# Plasmodium falciparum PF3D7_1461800 (Uncharacterized protein)

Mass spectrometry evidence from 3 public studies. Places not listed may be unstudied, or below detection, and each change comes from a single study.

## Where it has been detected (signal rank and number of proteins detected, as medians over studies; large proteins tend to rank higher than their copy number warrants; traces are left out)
- gametocytes	no. 920 of 3300 (2 studies, 240 to 1600)
- cultured cells	no. 1800 of 4100 (1 study)

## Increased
- GID1 knockout vs wild type — Plasmodium falciparum parasites in cultured human red blood cells, whole cell lysate — 2x (n=5)
- GID2 knockout vs wild type — Plasmodium falciparum parasites in cultured human red blood cells, whole cell lysate — 3.6x (n=5)

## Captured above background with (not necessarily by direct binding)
- SPM3-BirA*-GFP pull-down vs parental control pull-down — streptavidin pull-downs from Plasmodium falciparum 3D7-iGP stage III gametocytes grown in human erythrocytes — 2.1x (n=3)